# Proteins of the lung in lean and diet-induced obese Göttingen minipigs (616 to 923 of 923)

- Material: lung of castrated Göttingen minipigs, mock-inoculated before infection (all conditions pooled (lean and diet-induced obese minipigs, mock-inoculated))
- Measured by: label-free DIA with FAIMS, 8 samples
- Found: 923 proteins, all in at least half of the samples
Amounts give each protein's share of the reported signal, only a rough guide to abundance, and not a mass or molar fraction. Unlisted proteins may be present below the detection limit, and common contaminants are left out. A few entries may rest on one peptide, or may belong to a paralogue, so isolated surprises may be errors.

- PFDN2, Prefoldin subunit 2 [170 ppm]
- SRGN, Serglycin [170 ppm, found in 6 of 8]
- PCOLCE, Procollagen C-endopeptidase enhancer [170 ppm]
- LOC100739080, Peptidase S1 domain-containing protein [170 ppm]
- ERAP1, Aminopeptidase [170 ppm]
- LCP2, Lymphocyte cytosolic protein 2 [170 ppm]
- AVIL, Villin-1 [170 ppm]
- COL6A1, Collagen alpha-1(VI) chain [170 ppm]
- DPY30, Protein dpy-30 homolog [160 ppm]
- PDLIM2, PDZ and LIM domain protein 2 [160 ppm]
- VPS25, Vacuolar protein-sorting-associated protein 25 [160 ppm]
- ADI1, Acireductone dioxygenase [160 ppm]
- ANKRD44, Ankyrin repeat domain 44 [160 ppm]
- GATD1, Glutamine amidotransferase-like class 1 domain-containing protein 1 [150 ppm]
- UBE2Z, Ubiquitin-conjugating enzyme E2 Z [150 ppm]
- NUDT5, ADP-sugar pyrophosphatase [150 ppm]
- PDLIM1, PDZ and LIM domain 1 [150 ppm]
- ZFPL1, Zinc finger protein-like 1 [150 ppm, found in 6 of 8]
- TBC1D10B, TBC1 domain family member 10B [150 ppm, found in 7 of 8]
- TPR, Nucleoprotein TPR [150 ppm]
- NIBAN1, Niban apoptosis regulator 1 [150 ppm]
- PTPN12, protein-tyrosine-phosphatase [150 ppm]
- DCTN1, Dynactin subunit 1 [150 ppm]
- PFDN1, Prefoldin subunit 1 [150 ppm]
- LOC110258312, Complement C1q and tumor necrosis factor-related protein 9A [150 ppm, found in 7 of 8]
- SRM, Spermidine synthase [150 ppm]
- COL3A1, Collagen type III alpha 1 chain [150 ppm, found in 7 of 8]
- PIR, Pirin [150 ppm]
- TIMM8A, Mitochondrial import inner membrane translocase subunit [150 ppm]
- BAG3 [140 ppm]
- FETUB, Fetuin B [140 ppm]
- ADCY3, Adenylate cyclase type 3 [140 ppm]
- WAS, Actin nucleation-promoting factor WAS [140 ppm]
- APOR, Apolipoprotein R [140 ppm]
- A0A8W4FEZ7, GBD/FH3 domain-containing protein [140 ppm]
- SULT1C4, Sulfotransferase [140 ppm]
- TMPRSS11D, Transmembrane protease serine [140 ppm]
- XIAP, E3 ubiquitin-protein ligase XIAP [140 ppm]
- FMO1, Flavin-containing monooxygenase 1 [140 ppm]
- WDR13, WD repeat-containing protein 13 [140 ppm]
- RAB5A, Ras-related protein Rab-5A [140 ppm]
- S100A4, Protein S100 [140 ppm]
- ELAVL1, ELAV-like protein [140 ppm]
- MRC2, C-type mannose receptor 2 [140 ppm]
- SFTPB, Pulmonary surfactant-associated protein B [140 ppm]
- SGSH, N-sulfoglucosamine sulfohydrolase [140 ppm]
- DDRGK1, DDRGK domain-containing protein 1 [140 ppm, found in 7 of 8]
- PUS7, Pseudouridylate synthase 7 homolog [140 ppm]
- NDUFB9, NADH dehydrogenase [ubiquinone] 1 beta subcomplex subunit 9 [140 ppm, found in 7 of 8]
- VPS28, Vacuolar protein sorting-associated protein 28 homolog [140 ppm]
- A0A8W4FGT8, HNRNPH1 [140 ppm, found in 7 of 8]
- DHRS7, Dehydrogenase/reductase 7 [130 ppm]
- CBR2, Carbonyl reductase 2 [130 ppm]
- BST2, Bone marrow stromal cell antigen 2 [130 ppm]
- LOC100127131, Tubulin alpha chain [130 ppm]
- HIP1R, Huntingtin-interacting protein 1-related protein [130 ppm]
- RNF114, E3 ubiquitin-protein ligase RNF114 [130 ppm]
- RHOB, RHOB [130 ppm]
- PHF5A, PHD finger protein 5A [130 ppm]
- RANGAP1, Ran GTPase-activating protein 1 [130 ppm]
- MGAM, Maltase-glucoamylase [130 ppm]
- POSTN, Periostin [130 ppm, found in 7 of 8]
- IFIT3, Interferon induced protein with tetratricopeptide repeats 3 [130 ppm]
- SRSF9, Serine/arginine-rich splicing factor 9 [130 ppm, found in 7 of 8]
- PGP, Glycerol-3-phosphate phosphatase [130 ppm]
- C7, Complement component C7 [130 ppm]
- CCDC43, Coiled-coil domain-containing protein 43 [130 ppm, found in 7 of 8]
- NOLC1, Nucleolar and coiled-body phosphoprotein 1 [130 ppm]
- WASHC4, WASH complex subunit 4 [130 ppm]
- SMU1, WD40 repeat-containing protein SMU1 [130 ppm]
- HDHD2, Haloacid dehalogenase-like hydrolase domain-containing protein 2 [130 ppm]
- CPI17, Protein phosphatase 1 regulatory subunit 14A [120 ppm]
- LYVE1, Lymphatic vessel endothelial hyaluronic acid receptor 1 [120 ppm]
- INF2, Inverted formin 2 [120 ppm]
- TIMM10, Mitochondrial import inner membrane translocase subunit [120 ppm]
- SRRT, Serrate RNA effector molecule homolog [120 ppm]
- GMPR2, GMP reductase [120 ppm, found in 7 of 8]
- CAV1, Caveolin [120 ppm]
- MAVS, Mitochondrial antiviral signaling protein [120 ppm, found in 7 of 8]
- ACTR5, Actin-related protein 5 [120 ppm, found in 7 of 8]
- EPDR1, Mammalian ependymin-related protein 1 [120 ppm]
- GRPEL1, GrpE protein homolog [120 ppm]
- SBSPON, Somatomedin B and thrombospondin type 1 domain containing [120 ppm]
- MRPS34, Mitochondrial ribosomal protein S34 [120 ppm]
- H3-3A, Histone H3.3 [110 ppm]
- SSH3, protein-serine/threonine phosphatase [110 ppm]
- GNG12, Guanine nucleotide-binding protein subunit gamma [110 ppm]
- UBA2, THIF-type NAD/FAD binding fold domain-containing protein [110 ppm]
- GNA13, G protein subunit alpha 13 [110 ppm]
- COBLL1, Cordon-bleu WH2 repeat protein like 1 [110 ppm, found in 7 of 8]
- DDAH1, Dimethylarginine dimethylaminohydrolase 1 [110 ppm]
- AK4, Adenylate kinase 4, mitochondrial [110 ppm]
- NFKB1, Nuclear factor NF-kappa-B p105 subunit [110 ppm]
- LIMA1, LIM domain and actin-binding protein 1 [110 ppm]
- CLIC3, Chloride intracellular channel protein 3 [110 ppm]
- RRAGC, Ras-related GTP-binding protein [110 ppm]
- SEC62, Translocation protein SEC62 [110 ppm]
- BLOC1S1, Biogenesis of lysosome-related organelles complex 1 subunit 1 [110 ppm]
- BAG2, BAG family molecular chaperone regulator 2 [110 ppm]
- DSG3, Desmoglein 3 [110 ppm, found in 6 of 8]
- H2AX, Histone H2A [110 ppm]
- tkt, Transketolase [110 ppm]
- RPL28, Large ribosomal subunit protein eL28 [110 ppm]
- DNAJA2, DnaJ homolog subfamily A member 2 [110 ppm]
- TPP1, Tripeptidyl-peptidase 1 [110 ppm]
- BIN2, Bridging integrator 2 [110 ppm, found in 7 of 8]
- DUSP28, Dual specificity phosphatase 28 [110 ppm, found in 7 of 8]
- IRF2BPL, Interferon regulatory factor 2 binding protein like [100 ppm]
- ATOX1, Copper transport protein ATOX1 [100 ppm]
- CHMP6, Charged multivesicular body protein 6 [100 ppm, found in 7 of 8]
- LMNB1, Lamin-B1 [100 ppm]
- CYC1, Cytochrome c1, heme protein, mitochondrial [100 ppm]
- GNG2, Guanine nucleotide-binding protein subunit gamma [100 ppm]
- GLB1, Beta-galactosidase [100 ppm]
- P3H1, procollagen-proline 3-dioxygenase [99 ppm, found in 7 of 8]
- COPB1, Coatomer subunit beta [99 ppm]
- C2H11orf68, Chromosome 2 C11orf68 homolog [99 ppm]
- PTGDS, Prostaglandin-H2 D-isomerase [98 ppm, found in 5 of 8]
- COG2, Conserved oligomeric Golgi complex subunit 2 [98 ppm, found in 4 of 8]
- WDR18, WD repeat-containing protein 18 [97 ppm, found in 6 of 8]
- CNBP, CCHC-type zinc finger nucleic acid binding protein [97 ppm]
- ATP2B3, Calcium-transporting ATPase [97 ppm, found in 6 of 8]
- GNB3, G protein subunit beta 3 [97 ppm]
- NAPRT1, Nicotinate phosphoribosyltransferase [96 ppm, found in 6 of 8]
- TNS2, Tensin 2 [96 ppm]
- DYNLT3, Dynein light chain Tctex-type 3 [95 ppm]
- MARCKSL1, MARCKS-related protein [94 ppm]
- P12069, Lysozyme C-3 [93 ppm, found in 4 of 8]
- PLCG2, 1-phosphatidylinositol 4,5-bisphosphate phosphodiesterase gamma [93 ppm, found in 7 of 8]
- SEPTIN1, Septin [92 ppm, found in 7 of 8]
- CAPN5, Calpain-5 [92 ppm]
- UBR4, Ubiquitin protein ligase E3 component n-recognin 4 [91 ppm]
- RDH14, Retinol dehydrogenase 14 [91 ppm, found in 6 of 8]
- LSM6, U6 snRNA-associated Sm-like protein LSm6 [91 ppm]
- ARPIN, Arpin [91 ppm]
- SMARCC1, SWI/SNF related, matrix associated, actin dependent regulator of chromatin subfamily c member 1 [91 ppm, found in 7 of 8]
- LOC110259265, Uncharacterized protein [90 ppm]
- APOE, Apolipoprotein E [87 ppm, found in 4 of 8]
- ly6g6f, Lymphocyte antigen 6 complex locus G6F [87 ppm, found in 7 of 8]
- TIMM13, Mitochondrial import inner membrane translocase subunit [86 ppm]
- UBE4A, Ubiquitin conjugation factor E4 [86 ppm]
- VAMP8, Vesicle-associated membrane protein 8 [86 ppm]
- PTGS1, Prostaglandin G/H synthase 1 [85 ppm]
- A0A287AMU3, Myosin-10 [84 ppm]
- PTPN23, Tyrosine-protein phosphatase non-receptor type 23 [84 ppm]
- RPRD1A, Regulation of nuclear pre-mRNA domain-containing protein [82 ppm]
- APPL1, DCC-interacting protein 13-alpha [82 ppm]
- TSFM, Elongation factor Ts, mitochondrial [81 ppm, found in 6 of 8]
- NDUFS4, NADH dehydrogenase [ubiquinone] iron-sulfur protein 4, mitochondrial [80 ppm]
- GBP1, Guanylate binding protein 1, interferon-inducible [80 ppm, found in 7 of 8]
- BLOC1S3, Biogenesis of lysosome-related organelles complex 1 subunit 3 [80 ppm, found in 7 of 8]
- ACTR3, Actin related protein 3 [80 ppm]
- P15982, SLA class II histocompatibility antigen, DQ haplotype C beta chain [80 ppm, found in 6 of 8]
- CHD4, Chromodomain-helicase-DNA-binding protein 4 [80 ppm]
- PA2G4, Proliferation-associated 2G4 [79 ppm]
- GAA, Lysosomal alpha-glucosidase [79 ppm, found in 7 of 8]
- CGGBP1, CGG triplet repeat-binding protein 1 [78 ppm, found in 6 of 8]
- HOXA5, Homeobox protein Hox-A5 [78 ppm]
- CASKIN2, Caskin-2 [77 ppm]
- ATP5PF, ATP synthase peripheral stalk subunit F6, mitochondrial [77 ppm]
- BMP2K, AP2-associated protein kinase 1 [76 ppm]
- SPIN1, Spindlin-1 [74 ppm]
- C5H12orf57, Protein C10 [74 ppm]
- A0A8D0STA6, Uncharacterized protein [74 ppm, found in 5 of 8]
- POLR2B, DNA-directed RNA polymerase subunit beta [72 ppm]
- GP9, Glycoprotein IX platelet [71 ppm, found in 7 of 8]
- TBX2, T-box 2 protein [71 ppm]
- CAD, Multifunctional protein CAD [71 ppm]
- AP1M2, AP-1 complex subunit mu-2 [71 ppm, found in 5 of 8]
- DDX17, RNA helicase [71 ppm, found in 6 of 8]
- SUMF2, Inactive C-alpha-formylglycine-generating enzyme 2 [70 ppm]
- PDE12, 2',5'-phosphodiesterase 12 [70 ppm, found in 6 of 8]
- NME1, Nucleoside diphosphate kinase [70 ppm]
- MITD1, MIT domain-containing protein 1 [69 ppm, found in 5 of 8]
- SNRPF, Small nuclear ribonucleoprotein F [69 ppm]
- CBR3, Carbonyl reductase (NADPH) [69 ppm]
- BCAS2, Pre-mRNA-splicing factor SPF27 [69 ppm]
- RAB24, Ras-related protein Rab-24 [67 ppm]
- NOSTRIN, Nostrin [66 ppm, found in 6 of 8]
- SGCD, Sarcoglycan delta [66 ppm, found in 5 of 8]
- NCCRP1, F-box only protein 50 [66 ppm]
- EIF4B, Eukaryotic translation initiation factor 4B [65 ppm, found in 7 of 8]
- PAG1, Phosphoprotein membrane anchor with glycosphingolipid microdomains 1 [65 ppm]
- TARDBP, TAR DNA-binding protein 43 [65 ppm, found in 7 of 8]
- SKP1, S-phase kinase-associated protein 1 [65 ppm]
- A0A5G2QZ41, Calponin-homology (CH) domain-containing protein [64 ppm]
- A0A8W4FE04, SAP domain-containing protein [63 ppm]
- TACSTD2, Tumor-associated calcium signal transducer 2 [62 ppm, found in 7 of 8]
- I3LFU3, Uncharacterized protein [61 ppm]
- SRSF5, Serine/arginine-rich splicing factor 5 [61 ppm]
- RETSAT, All-trans-retinol 13,14-reductase [60 ppm]
- DNAJB1, DnaJ heat shock protein family (Hsp40) member B1 [60 ppm, found in 6 of 8]
- TMX1, Thioredoxin-related transmembrane protein 1 [60 ppm, found in 6 of 8]
- SPTB, Spectrin beta chain [59 ppm, found in 6 of 8]
- CYBA, Cytochrome b-245 light chain [59 ppm, found in 7 of 8]
- STAT2, Signal transducer and activator of transcription 2 [59 ppm]
- COL5A1, Collagen type V alpha 1 chain [59 ppm, found in 7 of 8]
- EMC8, ER membrane protein complex subunit 8 [58 ppm, found in 7 of 8]
- CDC40, Pre-mRNA-processing factor 17 [57 ppm, found in 6 of 8]
- FGB, Fibrinogen beta chain [57 ppm]
- CLTB, Clathrin light chain [57 ppm, found in 5 of 8]
- HNRNPK, Heterogeneous nuclear ribonucleoprotein K [56 ppm]
- CFP, Complement factor properdin [56 ppm]
- LMAN2, Lectin, mannose binding 2 [55 ppm, found in 6 of 8]
- ACTR6, Actin-related protein 6 [54 ppm, found in 6 of 8]
- LOC110258309, Uncharacterized protein [54 ppm, found in 7 of 8]
- SAR1A, Small COPII coat GTPase SAR1A [54 ppm]
- FAM98A, Family with sequence similarity 98 member A [54 ppm, found in 5 of 8]
- LSM12, LSM12 homolog [54 ppm, found in 7 of 8]
- LOC100737030, IF rod domain-containing protein [53 ppm, found in 4 of 8]
- SF3B4, Splicing factor 3B subunit 4 [52 ppm, found in 5 of 8]
- H2AC21, Histone H2A [51 ppm]
- LOC100522887, Caspase-4 [51 ppm]
- ARHGEF17, Rho guanine nucleotide exchange factor 17 [50 ppm, found in 5 of 8]
- THBD, Thrombomodulin [50 ppm]
- IGF2BP2, Insulin-like growth factor 2 mRNA-binding protein 2 [50 ppm, found in 6 of 8]
- PLXNB2, Plexin B2 [49 ppm, found in 7 of 8]
- RRAS2, RAS related 2 [49 ppm]
- IPO5, Importin 5 [48 ppm]
- FN3KRP, protein-ribulosamine 3-kinase [47 ppm]
- MYG1, Prefoldin subunit 5 [47 ppm]
- UQCRFS1, Ubiquinol-cytochrome c reductase, Rieske iron-sulfur polypeptide 1 [46 ppm, found in 7 of 8]
- CBX1, Chromobox 1 [45 ppm, found in 5 of 8]
- ILF2, Interleukin enhancer-binding factor 2 [45 ppm, found in 7 of 8]
- BASP1, Brain abundant membrane attached signal protein 1 [44 ppm]
- COX4I2, Cytochrome c oxidase subunit 4 [44 ppm, found in 6 of 8]
- ABCB10, ATP-binding cassette sub-family B member 10, mitochondrial [44 ppm]
- RPS27A, Ubiquitin-ribosomal protein eS31 fusion protein [44 ppm]
- APCS, Serum amyloid P-component [44 ppm, found in 7 of 8]
- GYPC, Glycophorin C (Gerbich blood group) [43 ppm, found in 6 of 8]
- FRG1, Protein FRG1 [43 ppm, found in 7 of 8]
- NEK7, NEK6-subfamily protein kinase [43 ppm, found in 7 of 8]
- NES, Nestin [42 ppm]
- RING1, E3 ubiquitin-protein ligase RING1 [42 ppm]
- DCPS, m7GpppX diphosphatase [41 ppm, found in 6 of 8]
- LOC100624149, Eukaryotic translation initiation factor 2 subunit 3 [40 ppm, found in 5 of 8]
- CDH11, Cadherin 11 [40 ppm, found in 7 of 8]
- CFD, Complement factor D [39 ppm]
- TMSB15A, Thymosin beta [39 ppm, found in 5 of 8]
- SNX12, Sorting nexin 12 [38 ppm]
- VTN, Vitronectin [38 ppm, found in 7 of 8]
- LIMS1, LIM and senescent cell antigen-like-containing domain protein [36 ppm, found in 6 of 8]
- NDUFS6, NADH dehydrogenase [ubiquinone] iron-sulfur protein 6, mitochondrial [36 ppm]
- HSD17B2, Estradiol 17-beta-dehydrogenase 2 [36 ppm, found in 4 of 8]
- ATP5IF1, ATPase inhibitor, mitochondrial [35 ppm]
- NDUFA13, NADH dehydrogenase [ubiquinone] 1 alpha subcomplex subunit 13 [35 ppm, found in 6 of 8]
- RPL31, Large ribosomal subunit protein eL31 [35 ppm, found in 7 of 8]
- ESD, S-formylglutathione hydrolase [35 ppm]
- NDRG2, Protein NDRG2 [34 ppm, found in 6 of 8]
- SYNPO, Synaptopodin [33 ppm]
- NDUFA5, NADH dehydrogenase [ubiquinone] 1 alpha subcomplex subunit 5 [33 ppm, found in 5 of 8]
- GZMB, Granzyme B (granzyme 2, cytotoxic T-lymphocyte-associated serine esterase 1) [33 ppm, found in 6 of 8]
- EIF1, Eukaryotic translation initiation factor 1 [33 ppm, found in 6 of 8]
- ABCA1, P-type phospholipid transporter [32 ppm, found in 7 of 8]
- PPIL1, Peptidyl-prolyl cis-trans isomerase [32 ppm]
- PSTPIP2, Proline-serine-threonine phosphatase-interacting protein 2 [32 ppm, found in 7 of 8]
- MOGS, Mannosyl-oligosaccharide glucosidase [31 ppm, found in 4 of 8]
- VPS29, Vacuolar protein sorting-associated protein 29 [30 ppm]
- CNPY4, Canopy FGF signaling regulator 4 [30 ppm, found in 5 of 8]
- LPCAT1, Lysophosphatidylcholine acyltransferase 1 [28 ppm, found in 6 of 8]
- CLASRP, CLK4 associating serine/arginine rich protein [28 ppm, found in 5 of 8]
- SETX, Probable helicase senataxin [28 ppm, found in 7 of 8]
- CROCC2, Ciliary rootlet coiled-coil, rootletin family member 2 [27 ppm, found in 7 of 8]
- NCK2, Cytoplasmic protein [26 ppm]
- LRATD2, LRAT domain containing 2 [25 ppm, found in 7 of 8]
- LOC100520491, C-type lectin-like domain family 1 isoform 3 [24 ppm, found in 5 of 8]
- CNRIP1, CB1 cannabinoid receptor-interacting protein 1 [24 ppm, found in 7 of 8]
- CASP7, Caspase-3 [24 ppm, found in 4 of 8]
- ECHDC3, Enoyl-CoA hydratase domain-containing protein 3, mitochondrial [23 ppm, found in 6 of 8]
- APOB, Apolipoprotein B [23 ppm, found in 5 of 8]
- EEF1AKMT1 [22 ppm, found in 4 of 8]
- PPP1R3D, Protein phosphatase 1 regulatory subunit [22 ppm, found in 5 of 8]
- H2AZ1, Histone H2A [22 ppm, found in 7 of 8]
- ARHGAP4, Rho GTPase activating protein 4 [20 ppm, found in 5 of 8]
- TMSB10, Thymosin beta-10 [18 ppm, found in 4 of 8]
- MX1, Interferon-induced GTP-binding protein Mx1 [18 ppm, found in 7 of 8]
- RNF20, E3 ubiquitin protein ligase [18 ppm, found in 6 of 8]
- PACS1, Phosphofurin acidic cluster sorting protein 1 [17 ppm, found in 7 of 8]
- RPL9, Large ribosomal subunit protein uL6 [16 ppm, found in 5 of 8]
- MTREX, Exosome RNA helicase MTR4 [16 ppm, found in 7 of 8]
- NELFB, Negative elongation factor complex member B [15 ppm, found in 7 of 8]
- LY75, Lymphocyte antigen 75 [15 ppm, found in 6 of 8]
- RPS19, Small ribosomal subunit protein eS19 [14 ppm, found in 7 of 8]
- HTRA4, HtrA serine peptidase 4 [14 ppm, found in 7 of 8]
- TRIP6, Thyroid hormone receptor interactor 6 [14 ppm, found in 7 of 8]
- ALDH3B1, Aldehyde dehydrogenase [13 ppm, found in 5 of 8]
- CLEC14A, C-type lectin domain family 14 member A [13 ppm, found in 5 of 8]
- A0A287AEW5, C-type lectin domain-containing protein [12 ppm, found in 5 of 8]
- EIF4EBP2, Eukaryotic translation initiation factor 4E binding protein 2 [12 ppm, found in 6 of 8]
- CRELD2, protein disulfide-isomerase [12 ppm, found in 6 of 8]
- ARPC3, Actin-related protein 2/3 complex subunit 3 [11 ppm, found in 7 of 8]
- LOC110259073, Olfactory receptor [11 ppm, found in 5 of 8]
- MCRIP1, MAPK regulated corepressor interacting protein 1 [11 ppm, found in 7 of 8]
- BICD2, BICD cargo adaptor 2 [10 ppm, found in 5 of 8]
- LOC100514282, PrdX deacylase domain-containing protein 1 [9.3 ppm, found in 5 of 8]
- GGH, folate gamma-glutamyl hydrolase [9.2 ppm, found in 6 of 8]
- COX4I1, Cytochrome c oxidase subunit 4 [8.8 ppm, found in 4 of 8]
- GMPR, GMP reductase [7.7 ppm, found in 5 of 8]
- HSPG2, Basement membrane-specific heparan sulfate proteoglycan core protein [6.8 ppm, found in 6 of 8]
- PSMD11, 26S proteasome non-ATPase regulatory subunit 11 [6.2 ppm, found in 5 of 8]
- C4BPA, Complement component 4 binding protein, alpha [4.8 ppm, found in 5 of 8]
- SSBP1, Single-stranded DNA-binding protein [4.7 ppm, found in 5 of 8]
- PELO, Protein pelota homolog [4.3 ppm, found in 6 of 8]
- GFER, Sulfhydryl oxidase [3.6 ppm, found in 4 of 8]
- LAMA3, Laminin subunit alpha-3 [3.4 ppm, found in 5 of 8]
- CHMP4A, Charged multivesicular body protein 4A [2.6 ppm, found in 5 of 8]
- F1S9H7, Ig-like domain-containing protein [0.077 ppm, found in 5 of 8]
- FIS1, Mitochondrial fission 1 protein [0.014 ppm, found in 4 of 8]